== Escherichia coli pdxA (4-hydroxythreonine-4-phosphate dehydrogenase) ==

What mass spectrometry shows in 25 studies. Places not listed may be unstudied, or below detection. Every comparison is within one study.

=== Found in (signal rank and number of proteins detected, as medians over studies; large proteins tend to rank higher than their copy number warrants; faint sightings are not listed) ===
* cultured cells (Escherichia coli with Escherichia phage hildybeyeler)	#960 of 2400 (1 study)
* cultured cells (Escherichia coli with Escherichia virus T7)	#1200 of 2700 (1 study)
* cultured cells	#1200 of 2000 (20 studies, middle half 1100 to 1300)

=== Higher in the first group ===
* periplasmic hGH production (Hbp signal peptide) vs empty vector, in Escherichia coli W3110 Δrha cells carrying a rhamnose-inducible expression vector, grown in LB: quantified only in Hbp-hGH (n=3)
* hfq deletion vs wild type, in Escherichia coli K-12 MG1655 cells grown in Gutnick minimal medium and nitrogen-starved for 24 h: 1.3-fold (n=3)

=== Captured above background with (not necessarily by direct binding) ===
* phosphohistidine analog probe pull-down vs methyl control probe pull-down, in photoaffinity probe streptavidin pull-downs from Escherichia coli K-12 lysate: quantified only in pHis analog probe (n=3)